**Phosphorylation changes in mouse embryonic stem cells 5 minutes into epiblast-like cell induction**

Naive mouse E14TG2a embryonic stem cells were switched into epiblast-like cell induction medium, which typically includes FGF2 and activin A, and phosphorylation sites were compared after 5 minutes with uninduced cells. Changes this fast reflect kinase signalling rather than altered protein amounts.

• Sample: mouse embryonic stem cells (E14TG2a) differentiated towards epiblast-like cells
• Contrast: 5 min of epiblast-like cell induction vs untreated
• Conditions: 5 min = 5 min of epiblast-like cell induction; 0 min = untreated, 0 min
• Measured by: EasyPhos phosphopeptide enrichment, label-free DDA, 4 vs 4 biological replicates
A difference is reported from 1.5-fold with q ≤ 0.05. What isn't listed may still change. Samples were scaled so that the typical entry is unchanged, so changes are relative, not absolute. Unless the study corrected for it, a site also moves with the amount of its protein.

Of 13166 phosphorylation sites tested, 142 were higher and 21 lower in “5 min” than in “0 min”.

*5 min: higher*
symbol	site	accession	name	fold change	consistent replicates
Gga2	S418	Q6P5E6	ADP-ribosylation factor-binding protein GGA2	49×	4/4
Gga2	S414	Q6P5E6	ADP-ribosylation factor-binding protein GGA2	42×	4/4
Ticrr	S1826	Q8BQ33	Treslin	34×	4/4
Tns3	S745	Q5SSZ5	Tensin-3	22×	4/4
Esrrb	S191	Q61539	Steroid hormone receptor ERR2	21×	4/4
Plekhg3	S1141	Q4VAC9	Pleckstrin homology domain-containing family G member 3	18×	4/4
Plekhg3	S1136	Q4VAC9	Pleckstrin homology domain-containing family G member 3	18×	4/4
Dnajc6	S591	Q80TZ3	Auxilin	17×	4/4
Iws1	S667	Q8C1D8	Protein IWS1 homolog	17×	4/4
Arhgef18	S1385	Q6P9R4	Rho guanine nucleotide exchange factor 18	15×	3/3
Arvcf	S914	P98203	Splicing regulator ARVCF	15×	4/4
Rad23b	T155	P54728	UV excision repair protein RAD23 homolog B	15×	4/4
Ctnnd2	S529	O35927	Catenin delta-2	14×	4/4
Wdhd1	S1077	P59328	WD repeat and HMG-box DNA-binding protein 1	14×	4/4
Afdn	S1795	Q9QZQ1	Afadin	12×	4/4
Mapk3	T203 and/or Y205	Q63844	Mitogen-activated protein kinase 3	11×	4/4
Pom121	S352	Q8K3Z9	Nuclear envelope pore membrane protein POM 121	11×	4/4
Nab2	S171	Q61127	NGFI-A-binding protein 2	11×	4/4
Chaf1a	S293	Q9QWF0	Chromatin assembly factor 1 subunit A	10×	3/3
Akap12	S270	Q9WTQ5	A-kinase anchor protein 12	9.8×	4/4
Ppp1r12a	S477	Q9DBR7	Protein phosphatase 1 regulatory subunit 12A	9.1×	3/3
Mast2	S192	E9Q1Q1	Microtubule-associated serine/threonine-protein kinase 2	9.1×	4/4
Numa1	S1974	E9Q7G0	Nuclear mitotic apparatus protein 1	9×	4/4
Gtse1	S257	Q8R080	G2 and S phase-expressed protein 1	9×	4/4
Dync1li1	T513	Q8R1Q8	Cytoplasmic dynein 1 light intermediate chain 1	8.9×	4/4
Ybx1	S100	P62960	Y-box-binding protein 1	8.8×	4/4
Mindy1	S103	Q76LS9	Ubiquitin carboxyl-terminal hydrolase MINDY-1	8.8×	3/3
Eif4b	S16	Q8BGD9	Eukaryotic translation initiation factor 4B	8.7×	4/4
Dsp	S2620	E9Q557	Desmoplakin	8.7×	2/2
Gab1	S251	Q9QYY0	GRB2-associated-binding protein 1	8.6×	4/4
Pikfyve	S20	Q9Z1T6	1-phosphatidylinositol 3-phosphate 5-kinase	8.1×	4/4
Dsp	S2619	E9Q557	Desmoplakin	8×	2/2
Dock5	S1788	B2RY04	Dedicator of cytokinesis protein 5	7.7×	4/4
Nfatc3	S344	P97305	Nuclear factor of activated T-cells, cytoplasmic 3	7.7×	4/4
Map4k1	S405	P70218	Mitogen-activated protein kinase kinase kinase kinase 1	7.6×	4/4
Elf4	T635	Q9Z2U4	ETS-related transcription factor Elf-4	7.5×	3/3
Cttnbp2nl	S567	Q99LJ0	CTTNBP2 N-terminal-like protein	7.4×	4/4
Iws1	S666	Q8C1D8	Protein IWS1 homolog	7.3×	4/4
Cttnbp2nl	S562	Q99LJ0	CTTNBP2 N-terminal-like protein	7.3×	4/4
Ahdc1	T1502	Q6PAL7	Transcription factor Gibbin	7.2×	4/4
Ahdc1	S1498	Q6PAL7	Transcription factor Gibbin	7.2×	4/4
Irf2bpl	S69	Q8K3X4	Probable E3 ubiquitin-protein ligase IRF2BPL	7.1×	4/4
Ppp1r12a	S507	Q9DBR7	Protein phosphatase 1 regulatory subunit 12A	7.1×	4/4
Stau2	S489	Q8CJ67	Double-stranded RNA-binding protein Staufen homolog 2	7×	4/4
Esrrb	S202	Q61539	Steroid hormone receptor ERR2	7×	4/4
Pxn	S126	Q8VI36	Paxillin	6.9×	4/4
Akap12	S273	Q9WTQ5	A-kinase anchor protein 12	6.9×	4/4
Rps6kb1	T444	Q8BSK8	Ribosomal protein S6 kinase beta-1	6.8×	4/4
Rreb1	S1629	Q3UH06	Ras-responsive element-binding protein 1	6.8×	4/4
Mast4	S259	Q811L6	Microtubule-associated serine/threonine-protein kinase 4	6.7×	4/4
Acaca	S23	Q5SWU9	Acetyl-CoA carboxylase 1	6.7×	4/4
Rell1	S167	Q8K2J7	RELT-like protein 1	6.7×	4/4
Ahdc1	S1317	Q6PAL7	Transcription factor Gibbin	6.6×	4/4
Plekhg3	S1155 and/or S1158	Q4VAC9	Pleckstrin homology domain-containing family G member 3	6.4×	4/4
Dock5	T1793	B2RY04	Dedicator of cytokinesis protein 5	6.3×	4/4
Lmtk2	S615	Q3TYD6	Serine/threonine-protein kinase LMTK2	6.2×	4/4
Arhgap35	S589	Q91YM2	Rho GTPase-activating protein 35	6.2×	4/4
Clasp2	S461	Q8BRT1	CLIP-associating protein 2	6.2×	4/4
Tacc2	T521	Q9JJG0	Transforming acidic coiled-coil-containing protein 2	6.1×	4/4
Gtse1	S73	Q8R080	G2 and S phase-expressed protein 1	6.1×	4/4
Ttc39b	S27	Q8BYY4	Tetratricopeptide repeat protein 39B	6.1×	4/4
Lmtk2	S611	Q3TYD6	Serine/threonine-protein kinase LMTK2	6×	4/4
Nhsl3	S812	A2A7S8	NHS-like protein 3	5.8×	4/4
Kit	S748	P05532	Mast/stem cell growth factor receptor Kit	5.8×	4/4
Ncapd2	S1320	Q8K2Z4	Condensin complex subunit 1	5.7×	4/4
Cttnbp2nl	S556	Q99LJ0	CTTNBP2 N-terminal-like protein	5.7×	4/4
Tmc8	S658	Q7TN58	Transmembrane channel-like protein 8	5.6×	4/4
Pcm1	S384	Q9R0L6	Pericentriolar material 1 protein	5.5×	4/4
Ep300	S12	B2RWS6	Histone acetyltransferase p300	5.5×	4/4
Hdgf	S107	P51859	Hepatoma-derived growth factor	5.4×	3/3
L3mbtl3	S605	Q8BLB7	Lethal(3)malignant brain tumor-like protein 3	5.4×	4/4
L3mbtl3	T609	Q8BLB7	Lethal(3)malignant brain tumor-like protein 3	5.4×	4/4
Washc2	S832	Q6PGL7	WASH complex subunit 2	5.3×	4/4
Map1b	T1784	P14873	Microtubule-associated protein 1B	5.3×	4/4
Ctdspl2	S28	Q8BG15	CTD small phosphatase-like protein 2	5.3×	4/4
Chek1	S280	O35280	Serine/threonine-protein kinase Chk1	5.2×	4/4
Gtse1	S68	Q8R080	G2 and S phase-expressed protein 1	5.2×	4/4
Rad18	S99 and/or S103	Q9QXK2	E3 ubiquitin-protein ligase RAD18	5×	4/4
S1pr2	S331	P52592	Sphingosine 1-phosphate receptor 2	5×	4/4
Srrm2	S2296	Q8BTI8	Serine/arginine repetitive matrix protein 2	5×	4/4
Aff4	S831	Q9ESC8	AF4/FMR2 family member 4	4.8×	3/3
Numb	S244	Q9QZS3	Protein numb homolog	4.8×	4/4
Pdxdc1	T691	Q99K01	Pyridoxal-dependent decarboxylase domain-containing protein 1	4.7×	4/4
Tjp2	S1133	Q9Z0U1	Tight junction protein 2	4.6×	4/4
Nup153	S339	E9Q3G8	Nuclear pore complex protein Nup153	4.6×	4/4
Pdxdc1	T687	Q99K01	Pyridoxal-dependent decarboxylase domain-containing protein 1	4.4×	4/4
Hdgfl2	S450	Q3UMU9	Hepatoma-derived growth factor-related protein 2	4.4×	4/4
Ssbp3	T360	Q9D032	Single-stranded DNA-binding protein 3	4.3×	4/4
Thrap3	S238	Q569Z6	Thyroid hormone receptor-associated protein 3	4.3×	4/4
Aak1	S844	Q3UHJ0	AP2-associated protein kinase 1	4.2×	4/4
Cdc42ep4	S136	Q9JM96	Cdc42 effector protein 4	4.1×	3/3
Ahctf1	S1928	Q8CJF7	Protein ELYS	4.1×	4/4
Map1b	S1781	P14873	Microtubule-associated protein 1B	4.1×	4/4
Ccdc6	S237	D3YZP9	Coiled-coil domain-containing protein 6	4.1×	4/4
Phactr4	S145	Q501J7	Phosphatase and actin regulator 4	4×	4/4
Top2b	S1563	Q64511	DNA topoisomerase 2-beta	4×	4/4
Nup133	S37	Q8R0G9	Nuclear pore complex protein Nup133	3.9×	4/4
Nup133	S40	Q8R0G9	Nuclear pore complex protein Nup133	3.9×	4/4
Bard1	S368	O70445	BRCA1-associated RING domain protein 1	3.9×	4/4
Znf687	S374	Q9D2D7	Zinc finger protein 687	3.9×	4/4
Foxk1	T422	P42128	Forkhead box protein K1	3.9×	4/4
Tns3	S752	Q5SSZ5	Tensin-3	3.9×	4/4
Epb4.1l1	S544	A2AUK5	Band 4.1-like protein 1	3.8×	4/4
Ska3	S154	Q8C263	SKA complex subunit 3	3.8×	4/4
Fbxo30	S383	Q8BJL1	F-box only protein 30	3.8×	4/4
Jade1	T732	Q6ZPI0	Protein Jade-1	3.7×	4/4
Dmtn	S22	Q9WV69	Dematin	3.7×	4/4
Nhsl3	S560	A2A7S8	NHS-like protein 3	3.6×	4/4
Znf106	S470	O88466	Zinc finger protein 106	3.6×	4/4
Osbpl8	S328	B9EJ86	Oxysterol-binding protein-related protein 8	3.6×	4/4
Aak1	S668	Q3UHJ0	AP2-associated protein kinase 1	3.6×	4/4
Zfc3h1	S356	B2RT41	Zinc finger, C3H1-type containing	3.6×	4/4
Tgif2	S153	Q8C0Y1	Homeobox protein TGIF2	3.6×	4/4
Rad23b	S160	P54728	UV excision repair protein RAD23 homolog B	3.6×	4/4
Ahctf1	S1931	Q8CJF7	Protein ELYS	3.5×	4/4
Ncbp1	S22	Q3UYV9	Nuclear cap-binding protein subunit 1	3.5×	4/4
Camsap3	S555	Q80VC9	Calmodulin-regulated spectrin-associated protein 3	3.5×	4/4
Ppp1r12c	S411	Q3UMT1	Protein phosphatase 1 regulatory subunit 12C	3.5×	4/4
Phactr4	S148	Q501J7	Phosphatase and actin regulator 4	3.5×	4/4
Camsap3	S362	Q80VC9	Calmodulin-regulated spectrin-associated protein 3	3.4×	4/4
Rai14	S318	Q9EP71	Ankycorbin	3.4×	4/4
Matr3	S188	Q8K310	Matrin-3	3.4×	4/4
Map1b	S1793	P14873	Microtubule-associated protein 1B	3.3×	4/4
Snx2	T104	Q9CWK8	Sorting nexin-2	3.2×	4/4
Snx2	S97	Q9CWK8	Sorting nexin-2	3.2×	4/4
Acaca	S29	Q5SWU9	Acetyl-CoA carboxylase 1	3.2×	4/4
Wdr62	S1143	Q3U3T8	WD repeat-containing protein 62	3.2×	4/4
Snx2	T101	Q9CWK8	Sorting nexin-2	3.1×	4/4
Rnf113a1	S6	Q8R3P8	Ring finger protein 113A1	3.1×	4/4
Iws1	T672	Q8C1D8	Protein IWS1 homolog	3.1×	4/4
Eif4b	S422	Q8BGD9	Eukaryotic translation initiation factor 4B	3.1×	4/4
Plekha7	S601	Q3UIL6	Pleckstrin homology domain-containing family A member 7	3×	4/4
Washc2	S798	Q6PGL7	WASH complex subunit 2	3×	4/4
Gemin5	S1410	Q8BX17	Gem-associated protein 5	3×	4/4
Ajuba	S129	Q91XC0	LIM domain-containing protein ajuba	3×	4/4
Mybbp1a	T14	Q7TPV4	Myb-binding protein 1A	2.8×	4/4
Ncapd2	S1323	Q8K2Z4	Condensin complex subunit 1	2.8×	4/4
Rfc1	S244	P35601	Replication factor C subunit 1	2.7×	4/4
Nup153	S335	E9Q3G8	Nuclear pore complex protein Nup153	2.7×	4/4
Nup98	T670	Q6PFD9	Nuclear pore complex protein Nup98-Nup96	2.7×	4/4
Smarcad1	S79	Q04692	SWI/SNF-related matrix-associated actin-dependent regulator of chromatin subfamily A containing DEAD/H box 1	2.6×	4/4
Wnk3	S1550	Q80XP9	Serine/threonine-protein kinase WNK3	2.4×	4/4

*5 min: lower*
symbol	site	protein id	name	fold change	consistent replicates
Bclaf1	S263	Q8K019	Bcl-2-associated transcription factor 1	88×	2/2
Slc9a1	T699	Q61165	Sodium/hydrogen exchanger 1	27×	3/3
Dennd2b	S476 and/or T479	Q924W7	DENN domain-containing protein 2B	22×	3/3
Ankhd1	S105	E9PUR0	Ankyrin repeat and KH domain containing 1	21×	4/4
Dennd2b	S519	Q924W7	DENN domain-containing protein 2B	12×	3/3
Gprasp1	S626	Q5U4C1	G-protein coupled receptor-associated sorting protein 1	7.9×	3/3
Med1	S774	Q925J9	Mediator of RNA polymerase II transcription subunit 1	7.9×	4/4
Gprasp1	S629	Q5U4C1	G-protein coupled receptor-associated sorting protein 1	6.6×	4/4
Adam17	S794	Q9Z0F8	Disintegrin and metalloproteinase domain-containing protein 17	6.5×	3/3
Sptan1	S1031	P16546	Spectrin alpha chain, non-erythrocytic 1	6.4×	3/3
Sptan1	S1029	P16546	Spectrin alpha chain, non-erythrocytic 1	6.3×	4/4
Mast3	S1217 and/or S1229	Q3U214	Microtubule-associated serine/threonine-protein kinase 3	6×	2/2
Ostf1	S214	Q62422	Osteoclast-stimulating factor 1	5.9×	4/4
Map1a	S2230	Q9QYR6	Microtubule-associated protein 1A	5.7×	4/4
Epb4.1l1	T550	A2AUK5	Band 4.1-like protein 1	5.7×	4/4
Clasp2	S20	Q8BRT1	CLIP-associating protein 2	5.1×	3/3
Med1	S772	Q925J9	Mediator of RNA polymerase II transcription subunit 1	5×	4/4
Atad2b	T1097	E9Q166	ATPase family, AAA domain containing 2B	4.7×	4/4
Hirip3	S106	Q8BLH7	HIRA-interacting protein 3	4.4×	2/2
Efr3a	S360	Q8BG67	Protein EFR3 homolog A	4×	3/3
Akap1	S103	O08715	A-kinase anchor protein 1, mitochondrial	3.6×	4/4

The activation loop of ERK1 (Mapk3 T203/Y205) rises strongly, consistent with rapid FGF–MAPK activation, and the overall pattern of change persists for about an hour before fading. Esrrb S191, a site on a core naive pluripotency factor, is among the strongest increases, and Esrrb S202 also rises.